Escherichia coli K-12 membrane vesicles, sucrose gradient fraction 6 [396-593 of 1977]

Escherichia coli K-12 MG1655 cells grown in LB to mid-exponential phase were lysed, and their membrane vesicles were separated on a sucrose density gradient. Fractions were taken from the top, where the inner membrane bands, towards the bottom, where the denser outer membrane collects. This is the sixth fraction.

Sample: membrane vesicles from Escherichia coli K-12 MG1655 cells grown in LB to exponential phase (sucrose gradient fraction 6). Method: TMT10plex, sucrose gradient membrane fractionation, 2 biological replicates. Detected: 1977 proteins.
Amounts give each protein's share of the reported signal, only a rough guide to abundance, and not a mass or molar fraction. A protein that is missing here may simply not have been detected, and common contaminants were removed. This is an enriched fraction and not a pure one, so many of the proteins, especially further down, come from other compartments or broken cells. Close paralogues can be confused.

{"gene_name": "lolE", "abundance (%)": 0.068, "usual_location": "cell inner membrane"}
{"gene_name": "hrpA", "abundance (%)": 0.068, "usual_location": ""}
{"gene_name": "glmM", "abundance (%)": 0.067, "usual_location": ""}
{"gene_name": "alaA", "abundance (%)": 0.067, "usual_location": "cytoplasm"}
{"gene_name": "bcsB", "abundance (%)": 0.067, "usual_location": "cell inner membrane"}
{"gene_name": "proV", "abundance (%)": 0.067, "usual_location": "cell inner membrane"}
{"gene_name": "dsdA", "abundance (%)": 0.067, "usual_location": ""}
{"gene_name": "ybbO", "abundance (%)": 0.067, "usual_location": ""}
{"gene_name": "hemG", "abundance (%)": 0.067, "usual_location": "cell inner membrane"}
{"gene_name": "wecA", "abundance (%)": 0.067, "usual_location": "cell inner membrane"}
{"gene_name": "plsC", "abundance (%)": 0.067, "usual_location": "cell inner membrane"}
{"gene_name": "rpsK", "abundance (%)": 0.067, "usual_location": ""}
{"gene_name": "rpsQ", "abundance (%)": 0.066, "usual_location": ""}
{"gene_name": "envZ", "abundance (%)": 0.066, "usual_location": "cell inner membrane"}
{"gene_name": "htpX", "abundance (%)": 0.066, "usual_location": "cell inner membrane"}
{"gene_name": "rplR", "abundance (%)": 0.065, "usual_location": ""}
{"gene_name": "dgcJ", "abundance (%)": 0.065, "usual_location": "cell inner membrane"}
{"gene_name": "rlmN", "abundance (%)": 0.065, "usual_location": "cytoplasm"}
{"gene_name": "ygiB", "abundance (%)": 0.065, "usual_location": ""}
{"gene_name": "hscA", "abundance (%)": 0.065, "usual_location": ""}
{"gene_name": "nusB", "abundance (%)": 0.065, "usual_location": ""}
{"gene_name": "rpoE", "abundance (%)": 0.065, "usual_location": "cytoplasm"}
{"gene_name": "glyQ", "abundance (%)": 0.064, "usual_location": "cytoplasm"}
{"gene_name": "waaP", "abundance (%)": 0.064, "usual_location": ""}
{"gene_name": "yfcH", "abundance (%)": 0.064, "usual_location": ""}
{"gene_name": "yqeG", "abundance (%)": 0.064, "usual_location": "cell inner membrane"}
{"gene_name": "pdeI", "abundance (%)": 0.064, "usual_location": "cell membrane"}
{"gene_name": "mutS", "abundance (%)": 0.064, "usual_location": ""}
{"gene_name": "paeA", "abundance (%)": 0.064, "usual_location": "cell inner membrane"}
{"gene_name": "apbE", "abundance (%)": 0.064, "usual_location": "cell inner membrane"}
{"gene_name": "dnaB", "abundance (%)": 0.064, "usual_location": ""}
{"gene_name": "metL", "abundance (%)": 0.064, "usual_location": ""}
{"gene_name": "hybC", "abundance (%)": 0.064, "usual_location": "cell membrane"}
{"gene_name": "ygeR", "abundance (%)": 0.063, "usual_location": "cell inner membrane"}
{"gene_name": "pdeA", "abundance (%)": 0.063, "usual_location": "cell membrane"}
{"gene_name": "gntT", "abundance (%)": 0.063, "usual_location": "cell inner membrane"}
{"gene_name": "pgsA", "abundance (%)": 0.063, "usual_location": "cell inner membrane"}
{"gene_name": "ftsQ", "abundance (%)": 0.062, "usual_location": "cell inner membrane"}
{"gene_name": "trkA", "abundance (%)": 0.062, "usual_location": "cell inner membrane"}
{"gene_name": "wecF", "abundance (%)": 0.062, "usual_location": "cell inner membrane"}
{"gene_name": "sapA", "abundance (%)": 0.062, "usual_location": "periplasm"}
{"gene_name": "exbB", "abundance (%)": 0.062, "usual_location": "cell inner membrane"}
{"gene_name": "mltC", "abundance (%)": 0.062, "usual_location": "cell outer membrane"}
{"gene_name": "mdlA", "abundance (%)": 0.062, "usual_location": "cell inner membrane"}
{"gene_name": "yqhA", "abundance (%)": 0.062, "usual_location": "cell membrane"}
{"gene_name": "tonB", "abundance (%)": 0.061, "usual_location": "cell inner membrane"}
{"gene_name": "mlc", "abundance (%)": 0.061, "usual_location": "cytoplasm"}
{"gene_name": "znuC", "abundance (%)": 0.061, "usual_location": "cell inner membrane"}
{"gene_name": "frdB", "abundance (%)": 0.061, "usual_location": "cell inner membrane"}
{"gene_name": "ttcA", "abundance (%)": 0.061, "usual_location": "cytoplasm"}
{"gene_name": "nlpE", "abundance (%)": 0.061, "usual_location": "cell outer membrane"}
{"gene_name": "ileS", "abundance (%)": 0.061, "usual_location": "cytoplasm"}
{"gene_name": "loiP", "abundance (%)": 0.061, "usual_location": "cell outer membrane"}
{"gene_name": "etk", "abundance (%)": 0.061, "usual_location": "cell inner membrane"}
{"gene_name": "fabI", "abundance (%)": 0.061, "usual_location": ""}
{"gene_name": "parC", "abundance (%)": 0.061, "usual_location": "cell membrane"}
{"gene_name": "mraY", "abundance (%)": 0.061, "usual_location": "cell inner membrane"}
{"gene_name": "tcyN", "abundance (%)": 0.061, "usual_location": "cell inner membrane"}
{"gene_name": "kup", "abundance (%)": 0.06, "usual_location": "cell inner membrane"}
{"gene_name": "obgE", "abundance (%)": 0.06, "usual_location": "cytoplasm"}
{"gene_name": "gltP", "abundance (%)": 0.06, "usual_location": "cell inner membrane"}
{"gene_name": "fadI", "abundance (%)": 0.06, "usual_location": "cytoplasm"}
{"gene_name": "ydbK", "abundance (%)": 0.06, "usual_location": ""}
{"gene_name": "lpxM", "abundance (%)": 0.06, "usual_location": "cell inner membrane"}
{"gene_name": "lptF", "abundance (%)": 0.06, "usual_location": "cell inner membrane"}
{"gene_name": "ompR", "abundance (%)": 0.06, "usual_location": "cytoplasm"}
{"gene_name": "sdhC", "abundance (%)": 0.06, "usual_location": "cell inner membrane"}
{"gene_name": "ppnN", "abundance (%)": 0.059, "usual_location": ""}
{"gene_name": "lapB", "abundance (%)": 0.059, "usual_location": "cell inner membrane"}
{"gene_name": "mdtA", "abundance (%)": 0.059, "usual_location": "cell inner membrane"}
{"gene_name": "dsbB", "abundance (%)": 0.059, "usual_location": "cell inner membrane"}
{"gene_name": "yejM", "abundance (%)": 0.059, "usual_location": "cell inner membrane"}
{"gene_name": "potB", "abundance (%)": 0.059, "usual_location": "cell inner membrane"}
{"gene_name": "sapD", "abundance (%)": 0.059, "usual_location": "cell inner membrane"}
{"gene_name": "gatD", "abundance (%)": 0.059, "usual_location": ""}
{"gene_name": "yiaF", "abundance (%)": 0.059, "usual_location": ""}
{"gene_name": "phoQ", "abundance (%)": 0.058, "usual_location": "cell inner membrane"}
{"gene_name": "mrp", "abundance (%)": 0.058, "usual_location": ""}
{"gene_name": "tsaD", "abundance (%)": 0.058, "usual_location": "cytoplasm"}
{"gene_name": "sdaA", "abundance (%)": 0.058, "usual_location": ""}
{"gene_name": "gltL", "abundance (%)": 0.058, "usual_location": "cell inner membrane"}
{"gene_name": "hemL", "abundance (%)": 0.058, "usual_location": "cytoplasm"}
{"gene_name": "ligA", "abundance (%)": 0.058, "usual_location": ""}
{"gene_name": "mrdB", "abundance (%)": 0.057, "usual_location": "cell inner membrane"}
{"gene_name": "mnmG", "abundance (%)": 0.057, "usual_location": "cytoplasm"}
{"gene_name": "lnt", "abundance (%)": 0.057, "usual_location": "cell inner membrane"}
{"gene_name": "rbbA", "abundance (%)": 0.057, "usual_location": "cell inner membrane"}
{"gene_name": "srmB", "abundance (%)": 0.057, "usual_location": "cytoplasm"}
{"gene_name": "yhhM", "abundance (%)": 0.057, "usual_location": ""}
{"gene_name": "acrD", "abundance (%)": 0.057, "usual_location": "cell inner membrane"}
{"gene_name": "dnaE", "abundance (%)": 0.057, "usual_location": "cytoplasm"}
{"gene_name": "slp", "abundance (%)": 0.057, "usual_location": "cell outer membrane"}
{"gene_name": "yegH", "abundance (%)": 0.057, "usual_location": "cell membrane"}
{"gene_name": "zipA", "abundance (%)": 0.057, "usual_location": "cell inner membrane"}
{"gene_name": "valS", "abundance (%)": 0.057, "usual_location": "cytoplasm"}
{"gene_name": "metN", "abundance (%)": 0.057, "usual_location": "cell inner membrane"}
{"gene_name": "yjcE", "abundance (%)": 0.056, "usual_location": "cell inner membrane"}
{"gene_name": "yheS", "abundance (%)": 0.056, "usual_location": ""}
{"gene_name": "cpxA", "abundance (%)": 0.056, "usual_location": "cell inner membrane"}
{"gene_name": "ppc", "abundance (%)": 0.056, "usual_location": ""}
{"gene_name": "rpmA", "abundance (%)": 0.056, "usual_location": ""}
{"gene_name": "oppA", "abundance (%)": 0.055, "usual_location": "periplasm"}
{"gene_name": "cstA", "abundance (%)": 0.055, "usual_location": "cell inner membrane"}
{"gene_name": "tdcC", "abundance (%)": 0.055, "usual_location": "cell inner membrane"}
{"gene_name": "glrK", "abundance (%)": 0.055, "usual_location": "cell inner membrane"}
{"gene_name": "argG", "abundance (%)": 0.055, "usual_location": "cytoplasm"}
{"gene_name": "ccp", "abundance (%)": 0.055, "usual_location": "cell inner membrane"}
{"gene_name": "fepA", "abundance (%)": 0.055, "usual_location": "cell outer membrane"}
{"gene_name": "ahpC", "abundance (%)": 0.055, "usual_location": "cytoplasm"}
{"gene_name": "rpsL", "abundance (%)": 0.055, "usual_location": ""}
{"gene_name": "pldA", "abundance (%)": 0.055, "usual_location": "cell outer membrane"}
{"gene_name": "dsbD", "abundance (%)": 0.055, "usual_location": "cell inner membrane"}
{"gene_name": "galF", "abundance (%)": 0.054, "usual_location": ""}
{"gene_name": "kdpD", "abundance (%)": 0.054, "usual_location": "cell inner membrane"}
{"gene_name": "opgE", "abundance (%)": 0.054, "usual_location": "cell inner membrane"}
{"gene_name": "dppF", "abundance (%)": 0.054, "usual_location": "cell inner membrane"}
{"gene_name": "bcsC", "abundance (%)": 0.054, "usual_location": ""}
{"gene_name": "lpxL", "abundance (%)": 0.054, "usual_location": "cell inner membrane"}
{"gene_name": "focA", "abundance (%)": 0.054, "usual_location": "cell inner membrane"}
{"gene_name": "rlpA", "abundance (%)": 0.054, "usual_location": "cell membrane"}
{"gene_name": "flu", "abundance (%)": 0.054, "usual_location": "periplasm and secreted"}
{"gene_name": "lpoB", "abundance (%)": 0.054, "usual_location": "cell outer membrane"}
{"gene_name": "dcuS", "abundance (%)": 0.054, "usual_location": "cell inner membrane"}
{"gene_name": "ackA", "abundance (%)": 0.054, "usual_location": "cytoplasm"}
{"gene_name": "rplQ", "abundance (%)": 0.054, "usual_location": ""}
{"gene_name": "ompW", "abundance (%)": 0.054, "usual_location": "cell outer membrane"}
{"gene_name": "ppsA", "abundance (%)": 0.054, "usual_location": ""}
{"gene_name": "pdeN", "abundance (%)": 0.053, "usual_location": "cell inner membrane"}
{"gene_name": "nlpA", "abundance (%)": 0.053, "usual_location": "cell inner membrane"}
{"gene_name": "dcuA", "abundance (%)": 0.053, "usual_location": "cell inner membrane"}
{"gene_name": "mdh", "abundance (%)": 0.053, "usual_location": ""}
{"gene_name": "tolR", "abundance (%)": 0.053, "usual_location": "cell inner membrane"}
{"gene_name": "rpsR", "abundance (%)": 0.053, "usual_location": ""}
{"gene_name": "prfC", "abundance (%)": 0.053, "usual_location": "cytoplasm"}
{"gene_name": "glnD", "abundance (%)": 0.053, "usual_location": ""}
{"gene_name": "katG", "abundance (%)": 0.053, "usual_location": ""}
{"gene_name": "ccmH", "abundance (%)": 0.053, "usual_location": "cell inner membrane"}
{"gene_name": "era", "abundance (%)": 0.053, "usual_location": "cytoplasm and cell inner membrane"}
{"gene_name": "waaG", "abundance (%)": 0.052, "usual_location": "cell inner membrane"}
{"gene_name": "dgcQ", "abundance (%)": 0.052, "usual_location": "cell inner membrane"}
{"gene_name": "digH", "abundance (%)": 0.052, "usual_location": "cell outer membrane"}
{"gene_name": "tdcE", "abundance (%)": 0.052, "usual_location": "cytoplasm"}
{"gene_name": "hslJ", "abundance (%)": 0.052, "usual_location": ""}
{"gene_name": "carB", "abundance (%)": 0.052, "usual_location": ""}
{"gene_name": "ybjP", "abundance (%)": 0.052, "usual_location": "cell membrane"}
{"gene_name": "emtA", "abundance (%)": 0.052, "usual_location": "cell outer membrane"}
{"gene_name": "artP", "abundance (%)": 0.052, "usual_location": "cell inner membrane"}
{"gene_name": "nuoL", "abundance (%)": 0.052, "usual_location": "cell inner membrane"}
{"gene_name": "kefC", "abundance (%)": 0.051, "usual_location": "cell inner membrane"}
{"gene_name": "leuS", "abundance (%)": 0.051, "usual_location": "cytoplasm"}
{"gene_name": "tcyP", "abundance (%)": 0.051, "usual_location": "cell inner membrane"}
{"gene_name": "uspE", "abundance (%)": 0.051, "usual_location": "cytoplasm"}
{"gene_name": "ydbH", "abundance (%)": 0.051, "usual_location": "cell inner membrane"}
{"gene_name": "yfjD", "abundance (%)": 0.05, "usual_location": "cell inner membrane"}
{"gene_name": "gltB", "abundance (%)": 0.05, "usual_location": ""}
{"gene_name": "yddB", "abundance (%)": 0.05, "usual_location": "cell outer membrane"}
{"gene_name": "dxs", "abundance (%)": 0.05, "usual_location": ""}
{"gene_name": "pcnB", "abundance (%)": 0.05, "usual_location": "cytoplasm and cell inner membrane"}
{"gene_name": "yniB", "abundance (%)": 0.05, "usual_location": "cell membrane"}
{"gene_name": "yfeY", "abundance (%)": 0.049, "usual_location": ""}
{"gene_name": "secE", "abundance (%)": 0.049, "usual_location": "cell inner membrane"}
{"gene_name": "rpoA", "abundance (%)": 0.049, "usual_location": ""}
{"gene_name": "ybhF", "abundance (%)": 0.049, "usual_location": ""}
{"gene_name": "uvrB", "abundance (%)": 0.049, "usual_location": "cytoplasm"}
{"gene_name": "ydhJ", "abundance (%)": 0.048, "usual_location": "membrane"}
{"gene_name": "fliL", "abundance (%)": 0.048, "usual_location": "cell inner membrane"}
{"gene_name": "putP", "abundance (%)": 0.048, "usual_location": "cell inner membrane"}
{"gene_name": "rplX", "abundance (%)": 0.048, "usual_location": ""}
{"gene_name": "hsdM", "abundance (%)": 0.048, "usual_location": ""}
{"gene_name": "rnr", "abundance (%)": 0.048, "usual_location": "cytoplasm"}
{"gene_name": "yccS", "abundance (%)": 0.048, "usual_location": "cell inner membrane"}
{"gene_name": "mdtK", "abundance (%)": 0.048, "usual_location": "cell inner membrane"}
{"gene_name": "relA", "abundance (%)": 0.047, "usual_location": ""}
{"gene_name": "thrP", "abundance (%)": 0.047, "usual_location": "cell inner membrane"}
{"gene_name": "ftsL", "abundance (%)": 0.047, "usual_location": "cell inner membrane"}
{"gene_name": "evgS", "abundance (%)": 0.047, "usual_location": "cell inner membrane"}
{"gene_name": "glmS", "abundance (%)": 0.047, "usual_location": "cytoplasm"}
{"gene_name": "mqo", "abundance (%)": 0.046, "usual_location": ""}
{"gene_name": "ravA", "abundance (%)": 0.046, "usual_location": "cytoplasm and cell inner membrane"}
{"gene_name": "aroH", "abundance (%)": 0.046, "usual_location": ""}
{"gene_name": "kgtP", "abundance (%)": 0.046, "usual_location": "cell inner membrane"}
{"gene_name": "murC", "abundance (%)": 0.046, "usual_location": "cytoplasm"}
{"gene_name": "nuoH", "abundance (%)": 0.046, "usual_location": "cell inner membrane"}
{"gene_name": "ucpA", "abundance (%)": 0.046, "usual_location": ""}
{"gene_name": "narZ", "abundance (%)": 0.046, "usual_location": "cell membrane"}
{"gene_name": "srlA", "abundance (%)": 0.045, "usual_location": "cell inner membrane"}
{"gene_name": "mukF", "abundance (%)": 0.045, "usual_location": "cytoplasm and nucleoid"}
{"gene_name": "btsS", "abundance (%)": 0.045, "usual_location": "cell inner membrane"}
{"gene_name": "infC", "abundance (%)": 0.045, "usual_location": "cytoplasm"}
{"gene_name": "proY", "abundance (%)": 0.045, "usual_location": "cell inner membrane"}
{"gene_name": "nlpI", "abundance (%)": 0.045, "usual_location": "cell membrane"}
{"gene_name": "gnd", "abundance (%)": 0.045, "usual_location": ""}
{"gene_name": "lysU", "abundance (%)": 0.045, "usual_location": "cytoplasm"}
{"gene_name": "rseB", "abundance (%)": 0.045, "usual_location": "periplasm"}
{"gene_name": "tolB", "abundance (%)": 0.045, "usual_location": "periplasm"}
{"gene_name": "fdnH", "abundance (%)": 0.045, "usual_location": "cell inner membrane"}
{"gene_name": "hprS", "abundance (%)": 0.045, "usual_location": "cell inner membrane"}
{"gene_name": "tyrR", "abundance (%)": 0.044, "usual_location": "cytoplasm"}